# RHTO_02458 – Carbohydrate-Binding Module Family 48 protein, Rhodotorula toruloides

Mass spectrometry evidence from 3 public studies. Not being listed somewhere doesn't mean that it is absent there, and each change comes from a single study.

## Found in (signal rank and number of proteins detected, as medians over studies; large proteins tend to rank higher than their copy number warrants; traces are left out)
cultured cells: no. 270 of 2800 (3 studies, 170 to 600)

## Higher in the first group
120 h stationary phase vs 48 h exponential phase — Rhodotorula toruloides cells grown on xylose in batch bioreactors — 2.2× (n=3)
168 h late stationary phase vs 48 h exponential phase — Rhodotorula toruloides cells grown on xylose in batch bioreactors — 2.9× (n=3)

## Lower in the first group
xylose vs glucose as carbon source, exponential phase — Rhodotorula toruloides CCT 7815 cells grown in batch bioreactors in chemically defined mineral medium — 4.7× (n=2)